# PREP (Prolyl endopeptidase) in Macaca fascicularis

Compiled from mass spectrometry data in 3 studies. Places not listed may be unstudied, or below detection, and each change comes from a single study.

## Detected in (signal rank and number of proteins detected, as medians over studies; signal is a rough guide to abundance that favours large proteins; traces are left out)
* cerebral cortex; #470 of 5300 (1 study)
* spinal cord; #530 of 5200 (1 study)
* liver; #1400 of 4300 (1 study)

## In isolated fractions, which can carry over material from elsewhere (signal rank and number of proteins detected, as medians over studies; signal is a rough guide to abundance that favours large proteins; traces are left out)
* cerebral cortex, synaptosomes; #960 of 7900 (1 study)